Phosphoproteome of Saccharomyces cerevisiae after eight days of starvation compared with exponential growth (1 to 353 of 2474)

Budding yeast in synthetic defined medium were sampled during exponential growth or after eight days of starvation, both without inhibitor, and TiO2-enriched phosphopeptides from whole-cell digests were compared. Prolonged starvation drives cells into a quiescent state with low PKA and TOR signalling, stored carbohydrates and induced stress proteins.

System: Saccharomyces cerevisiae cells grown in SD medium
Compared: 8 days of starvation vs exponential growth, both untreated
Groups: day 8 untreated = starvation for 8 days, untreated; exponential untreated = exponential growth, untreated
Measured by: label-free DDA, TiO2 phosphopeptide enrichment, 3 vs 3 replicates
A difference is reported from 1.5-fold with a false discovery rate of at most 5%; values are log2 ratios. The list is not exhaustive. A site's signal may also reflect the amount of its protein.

Of 3295 phosphorylation sites compared, 1567 were higher and 907 lower in “day 8 untreated” than in “exponential untreated”.

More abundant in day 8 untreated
PBI2 T74 [P0CT04]: +9.7
HSP30 T331 [P25619]: +9.6
HSP26 S208 [P15992]: +8.6
HSP26 S211 [P15992]: +8.1
TCB1 S45 [Q12466]: +7.9
HSP26 T42 [P15992]: +7.0
YRO2 S296 [P38079]: +6.6
HBT1 T997 [Q07653]: +6.6
NVJ1 S156 [P38881]: +6.6
HRK1 S472 [Q08732]: +6.6
SSD1 S480 [P24276]: +6.5
VID27 S170 [P40157]: +6.5
ARP4 T338 [P80428]: +6.4
YPR172W T101 [Q06608]: +6.3
PCK1 T444 and/or T447 [P10963]: +6.1
YPT1 S174 [P01123]: +6.1
GSY2 S651 [P27472]: +6.1
PFK26 S667 [P40433]: +6.0
PFK2 S163 [P16862]: +6.0
YRO2 S343 [P38079]: +6.0
RPL6A S12 [Q02326]: +5.9
HRK1 S469 [Q08732]: +5.8
STM1 S118 [P39015]: +5.8
GPA2 S119 [P10823]: +5.6
SEC21 T638 [P32074]: +5.6
EDE1 S931 [P34216]: +5.6
TSL1 S216 [P38427]: +5.5
VMA2 S511 [P16140]: +5.3
PDR16 T350 [P53860]: +5.3
PST2 S175 [Q12335]: +5.2
NUP100 T776 [Q02629]: +5.2
EIS1 T759 [Q05050]: +5.2
NPA3 S352 [P47122]: +5.1
CUB1 S161 [Q08977]: +5.1
HSP12 S97 [P22943]: +5.1
HBT1 S1036 [Q07653]: +5.1
HSP42 S214 [Q12329]: +5.1
MLP1 T337 [Q02455]: +5.1
TPM1 S109 [P17536]: +5.0
SSE1 T100 [P32589]: +5.0
SSE2 S35 [P32590]: +5.0
TMC1 S43 [Q08422]: +5.0
CDC33 T22 [P07260]: +4.9
EFR3 T754 [Q03653]: +4.9
TY1B-PL T422 [Q12414]: +4.9
HOS3 S533 [Q02959]: +4.8
GSY2 S467 [P27472]: +4.8
NUP60 T451 [P39705]: +4.8
HSP42 S213 [Q12329]: +4.7
HBT1 S303 [Q07653]: +4.7
PTK2 S775 [P47116]: +4.7
VHS3 T90 [Q08438]: +4.7
INP53 T988 [Q12271]: +4.6
PAN1 T993 [P32521]: +4.6
NCL1 T426 [P38205]: +4.6
FUN12 T386 [P39730]: +4.6
YRO2 S293 [P38079]: +4.6
FMN1 Y147 [Q03778]: +4.6
SUB2 S74 [Q07478]: +4.6
FAR11 S527 [P53917]: +4.5
SYP1 T375 [P25623]: +4.5
SEC7 T1240 [P11075]: +4.5
YGR130C S281 [P53278]: +4.5
YPR172W T103 [Q06608]: +4.5
AKL1 T550 [P38080]: +4.5
ABP1 S365 [P15891]: +4.4
PIL1 S41 [P53252]: +4.4
SSD1 S322 [P24276]: +4.4
HSP104 S206 [P31539]: +4.4
CUS1 T112 [Q02554]: +4.4
YRO2 T341 [P38079]: +4.4
VNX1 S110 [P42839]: +4.4
PGM2 S119 [P37012]: +4.4
YMR181C S47 [Q03231]: +4.3
NPL3 S212 [Q01560]: +4.3
CYR1 S540 [P08678]: +4.3
AIM21 S257 [P40563]: +4.3
DCS2 T64 [Q12123]: +4.3
PFK1 S192 [P16861]: +4.3
AIM21 S281 [P40563]: +4.3
SUI3 S92 [P09064]: +4.3
MCK1 Y199 [P21965]: +4.3
YPR172W S99 [Q06608]: +4.3
ISW2 T1079 [Q08773]: +4.2
PDC1 T353 [P06169]: +4.2
RTS1 T272 [P38903]: +4.2
HBT1 S979 [Q07653]: +4.2
RPN8 T327 [Q08723]: +4.2

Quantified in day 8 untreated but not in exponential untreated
TSL1 T247 [P38427]: 3/3 replicates
SSA1 S551 [P10591]: 3/3 replicates
DCS2 S58 [Q12123]: 3/3 replicates
DCS2 S63 [Q12123]: 3/3 replicates
PFK2 S160 [P16862]: 3/3 replicates
PGK1 T392 [P00560]: 3/3 replicates
DCS2 S60 [Q12123]: 3/3 replicates
BFR1 T32 [P38934]: 3/3 replicates
ESS1 S109 [P22696]: 3/3 replicates
UIP4 S185 [Q08926]: 3/3 replicates
HSP30 T282 [P25619]: 3/3 replicates
CDC19 S22 [P00549]: 3/3 replicates
PAB1 T102 [P04147]: 3/3 replicates
AMS1 S68 [P22855]: 3/3 replicates
SPG4 S60 [Q04438]: 3/3 replicates
HSP30 S286 [P25619]: 3/3 replicates
TSA1 T174 [P34760]: 3/3 replicates
YNR034W-A S39 [Q3E841]: 3/3 replicates
HXT5 S52 [P38695]: 3/3 replicates
HXT5 S55 [P38695]: 3/3 replicates
PFK2 T152 [P16862]: 3/3 replicates
TWF1 S308 [P53250]: 3/3 replicates
YSC84 S386 [P32793]: 3/3 replicates
MDH2 T6 [P22133]: 3/3 replicates
ISF1 S127 [P32488]: 3/3 replicates
SBP1 S184 [P10080]: 3/3 replicates
GAC1 S630 [P28006]: 3/3 replicates
CMD1 T111 [P06787]: 3/3 replicates
PCK1 S330 [P10963]: 3/3 replicates
PTK2 S15 [P47116]: 3/3 replicates
RQC2 S772 [Q12532]: 3/3 replicates
RQC2 S775 [Q12532]: 3/3 replicates
HBT1 S850 [Q07653]: 3/3 replicates
PMA1 T647 [P05030]: 3/3 replicates
CAP2 S268 [P13517]: 3/3 replicates
FAR11 S81 [P53917]: 3/3 replicates
ABP1 S192 [P15891]: 3/3 replicates
LIA1 S126 [P47120]: 3/3 replicates
SIP2 S133 [P34164]: 3/3 replicates
YLR257W S7 [Q06146]: 3/3 replicates
SPG4 S66 [Q04438]: 3/3 replicates
ROD1 S713 [Q02805]: 3/3 replicates
CDC55 S403 [Q00362]: 3/3 replicates
HSP42 S205 [Q12329]: 3/3 replicates
RTF1 S90 [P53064]: 3/3 replicates
GUT1 S657 [P32190]: 3/3 replicates
YMR074C S121 [Q04773]: 3/3 replicates
TCO89 S334 [Q08921]: 3/3 replicates
REG1 S977 [Q00816]: 3/3 replicates
TSL1 S220 [P38427]: 3/3 replicates
GCS1 T151 [P35197]: 3/3 replicates
HSF1 T97 [P10961]: 3/3 replicates
YKL023W S47 [P36103]: 3/3 replicates
PSP2 S383 [P50109]: 3/3 replicates
HSP30 T315 [P25619]: 3/3 replicates
GAC1 S28 [P28006]: 3/3 replicates
HSC82 T529 [P15108]: 3/3 replicates
SEC16 S370 [P48415]: 3/3 replicates
TCO89 S120 [Q08921]: 3/3 replicates
SYH1 S670 [Q02875]: 3/3 replicates
GID8 S349 [P40208]: 3/3 replicates
SBP1 T91 [P10080]: 3/3 replicates
FPR1 S51 [P20081]: 3/3 replicates
CDS1 T44 [P38221]: 3/3 replicates
YIF1 T23 [P53845]: 3/3 replicates
HXT5 S32 [P38695]: 3/3 replicates
GAC1 S58 [P28006]: 3/3 replicates
AIM21 T552 [P40563]: 3/3 replicates
EIS1 S762 [Q05050]: 3/3 replicates
PIB2 T592 [P53191]: 3/3 replicates
RRP5 S188 [Q05022]: 3/3 replicates
ZRC1 S207 [P20107]: 3/3 replicates
GIS4 S304 [Q04233]: 3/3 replicates
HSP42 S223 [Q12329]: 3/3 replicates
HRK1 S573 [Q08732]: 3/3 replicates
MXR1 S124 [P40029]: 3/3 replicates
UTR1 S451 [P21373]: 3/3 replicates
PAN1 S991 [P32521]: 3/3 replicates
YDL199C S83 [Q12407]: 3/3 replicates
CUS1 S114 [Q02554]: 3/3 replicates
YEF3 S642 [P16521]: 3/3 replicates
SRV2 S256 [P17555]: 3/3 replicates
PDC1 S526 [P06169]: 3/3 replicates
ILS1 T406 [P09436]: 3/3 replicates
TUP1 T616 [P16649]: 3/3 replicates
SIP3 S286 [P38717]: 3/3 replicates
NUM1 S2424 [Q00402]: 3/3 replicates
NUP116 S886 [Q02630]: 3/3 replicates
RGI1 T16 [P40043]: 3/3 replicates

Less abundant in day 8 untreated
ABP140 S326 [Q08641]: -9.3
GNP1 T127 [P48813]: -7.5
GNP1 S29 [P48813]: -7.2
SKG6 S251 [P32900]: -7.1
TAT1 S20 [P38085]: -6.8
TAT1 S18 [P38085]: -6.6
RCK2 S46 [P38623]: -6.6
GNP1 S124 [P48813]: -6.5
TY1B-PL S1095 [Q12414]: -6.2
ELO2 S338 [P25358]: -6.0
MRS6 S470 [P32864]: -5.9
AVT4 S101 [P50944]: -5.9
YLR257W S200 [Q06146]: -5.6
SEG1 S895 [Q04279]: -5.6
GPD2 S75 [P41911]: -5.4
TOD6 S226 [P34219]: -5.4
SEG1 S898 [Q04279]: -5.4
MTC1 S340 [P47018]: -5.4
CDC28 Y19 [P00546]: -5.3
EDE1 S244 [P34216]: -5.3
STE20 S562 [Q03497]: -5.3
FLC1 S774 [Q08967]: -5.3
TAT1 S13 [P38085]: -5.3
FLC1 S771 [Q08967]: -5.3
ELO2 S336 [P25358]: -5.2
ALE1 S605 [Q08548]: -5.0
ACE2 S253 [P21192]: -5.0
ACE2 S249 [P21192]: -5.0
GLY1 S369 [P37303]: -4.8
YLR278C S1143 [Q05854]: -4.8
BOI1 S209 [P38041]: -4.8
ZUO1 S50 [P32527]: -4.8
PAR32 S36 [Q12515]: -4.7
MMR1 S37 [Q06324]: -4.7
DCP2 S751 [P53550]: -4.7
SPA2 S599 [P23201]: -4.7
TY1B-PL S993 [Q12414]: -4.7
MSC3 S389 [Q05812]: -4.7
CHS2 S100 [P14180]: -4.7
NUP159 S819 [P40477]: -4.6
YSP2 S13 [Q06681]: -4.6
MCM3 S777 [P24279]: -4.5
ESC1 S1326 [Q03661]: -4.4
BNI4 S524 [P53858]: -4.4
KIN2 S549 [P13186]: -4.4
FLC2 S689 [P39719]: -4.4
ACE2 S714 [P21192]: -4.4
ELO2 T334 [P25358]: -4.3
MUK1 S245 [Q02866]: -4.3
NET1 S1032 [P47035]: -4.3
FPS1 T168 [P23900]: -4.3
ACE2 S709 [P21192]: -4.3
PCT1 T59 [P13259]: -4.2
BUD3 S1075 [P25558]: -4.2
BEM1 S461 [P29366]: -4.2
VHC1 S870 [P38329]: -4.2
YMR295C S23 [Q03559]: -4.2
LRG1 S562 [P35688]: -4.2
RNR1 S816 [P21524]: -4.2
BDF1 S615 [P35817]: -4.2
SCH9 S726 [P11792]: -4.2
YLR278C S1094 [Q05854]: -4.1
BOP3 S231 [P53958]: -4.1
ITR1 S46 [P30605]: -4.1
VPS54 S69 [Q12071]: -4.1
SVL3 S662 [Q03088]: -4.1
KSP1 T526 [P38691]: -4.1
TCB3 S1342 [Q03640]: -4.0
YMR102C S712 [Q03177]: -4.0
MLF3 S171 [P32047]: -4.0
TPO4 T606 [Q12256]: -4.0
IRA2 S631 [P19158]: -3.9
PAR32 S147 [Q12515]: -3.9
FYV8 S100 [P46949]: -3.9
NHA1 S568 [Q99271]: -3.9
RHO4 S58 [Q00246]: -3.9
KAR3 S68 [P17119]: -3.8
KSP1 S631 [P38691]: -3.8
NUR1 S474 [Q12066]: -3.8
KSP1 S599 [P38691]: -3.8
NHA1 S768 [Q99271]: -3.8
NUP159 S805 [P40477]: -3.8
FKH2 S683 [P41813]: -3.7
MTC1 S337 [P47018]: -3.7
EFR3 S774 [Q03653]: -3.7
DNF1 S53 [P32660]: -3.7
BUD6 S347 [P41697]: -3.7
SSK2 S118 [P53599]: -3.7

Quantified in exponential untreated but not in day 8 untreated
YLR413W S654 [Q06689]: 3/3 replicates
HXT1 S38 [P32465]: 3/3 replicates
YLR413W S657 [Q06689]: 3/3 replicates
HXT1 S44 [P32465]: 3/3 replicates
TY1B-PL S1081 [Q12414]: 3/3 replicates
SLA2 S308 [P33338]: 3/3 replicates
ABP140 S321 [Q08641]: 3/3 replicates
DBP2 S88 [P24783]: 3/3 replicates
YLR413W S652 [Q06689]: 3/3 replicates
DOT6 S247 [P40059]: 3/3 replicates
NUP2 S163 [P32499]: 3/3 replicates
YLR413W S665 [Q06689]: 3/3 replicates
SKG6 S245 and/or S248 [P32900]: 3/3 replicates
HOG1 T174 [P32485]: 3/3 replicates
GIN4 S666 [Q12263]: 3/3 replicates
TPO3 S132 [Q06451]: 3/3 replicates
STE20 T172 [Q03497]: 3/3 replicates
HIP1 S67 [P06775]: 3/3 replicates
TPO1 S76 [Q07824]: 3/3 replicates
TPO1 S72 [Q07824]: 3/3 replicates
PAM1 S659 [P37304]: 3/3 replicates
VTC2 S187 [P43585]: 3/3 replicates
CNM67 S85 [P53865]: 3/3 replicates
MSN4 S316 [P33749]: 3/3 replicates
SKG1 S276 [P36169]: 3/3 replicates
POL1 S169 [P13382]: 3/3 replicates
DIG1 S272 [Q03063]: 3/3 replicates
NET1 S830 [P47035]: 3/3 replicates
GIN4 S883 [Q12263]: 3/3 replicates
NUP60 S171 [P39705]: 3/3 replicates
GYP5 S834 [Q12344]: 3/3 replicates
RCK2 S50 [P38623]: 3/3 replicates
TOS7 S232 [Q08157]: 3/3 replicates
SLG1 S353 [P54867]: 3/3 replicates
TDH3 S208 [P00359]: 3/3 replicates
TPO1 T69 [Q07824]: 3/3 replicates
TOS7 S224 [Q08157]: 3/3 replicates
VHC1 S34 [P38329]: 3/3 replicates
NUP60 S10 [P39705]: 3/3 replicates
DOT6 S491 [P40059]: 3/3 replicates
PIN4 S197 [P34217]: 3/3 replicates
LEU1 S495 [P07264]: 3/3 replicates
SST2 S587 [P11972]: 3/3 replicates
SUM1 S738 [P46676]: 3/3 replicates
PAM1 S552 [P37304]: 3/3 replicates
SHO1 T184 [P40073]: 3/3 replicates
YKT6 S178 [P36015]: 3/3 replicates
HNM1 S42 [P19807]: 3/3 replicates
SLG1 T356 [P54867]: 3/3 replicates
CLA4 S445 [P48562]: 3/3 replicates
SYP1 S405 [P25623]: 3/3 replicates
GIN4 S673 [Q12263]: 3/3 replicates
OSH2 S722 [Q12451]: 3/3 replicates
FUN30 S6 [P31380]: 3/3 replicates
VTC3 S592 [Q02725]: 3/3 replicates
HAL5 S68 [P38970]: 3/3 replicates
DIP5 S22 [P53388]: 3/3 replicates
SSD1 S228 [P24276]: 3/3 replicates
PDR5 S837 and/or S840 [P33302]: 3/3 replicates
SCH9 T723 [P11792]: 3/3 replicates
YPL150W S441 [Q12152]: 3/3 replicates
YPL150W S444 [Q12152]: 3/3 replicates
SBE22 S180 [P38814]: 3/3 replicates
SPO14 S1461 [P36126]: 3/3 replicates
FUI1 S42 [P38196]: 3/3 replicates
SIN3 S316 [P22579]: 3/3 replicates
CCC1 S49 [P47818]: 3/3 replicates
AVT4 S48 [P50944]: 3/3 replicates
MLF3 S183 [P32047]: 3/3 replicates
MAP2 T2 [P38174]: 3/3 replicates
MLF3 S297 [P32047]: 3/3 replicates
VTC2 S182 [P43585]: 3/3 replicates
BEM2 S1054 [P39960]: 3/3 replicates
RIM15 T747 [P43565]: 3/3 replicates
SLG1 S320 and/or S323 [P54867]: 3/3 replicates
JJJ1 T504 [P53863]: 3/3 replicates
MSN4 S319 [P33749]: 3/3 replicates
PFF1 S608 [P38244]: 3/3 replicates
STE50 S202 [P25344]: 3/3 replicates
MCM7 S838 [P38132]: 3/3 replicates
SEC31 S988 [P38968]: 3/3 replicates
PAM1 S664 [P37304]: 3/3 replicates
HAL5 S72 [P38970]: 3/3 replicates
RNR1 S887 [P21524]: 3/3 replicates
PAM1 S471 [P37304]: 3/3 replicates
SWI6 S176 [P09959]: 3/3 replicates
SKT5 S588 [P34226]: 3/3 replicates
YMR295C S14 [Q03559]: 3/3 replicates

Sites on the small heat shock proteins HSP26 and HSP30, on PBI2, on glycogen synthase GSY2, on the gluconeogenic enzyme PCK1 and on TSL1 rise sharply, whereas sites on amino acid permeases (GNP1, TAT1) fall and the low-affinity glucose transporter HXT1 is not detected in starved cells. Because protein amounts differ greatly between growing and quiescent cells, many of these shifts reflect protein abundance as well as phosphorylation.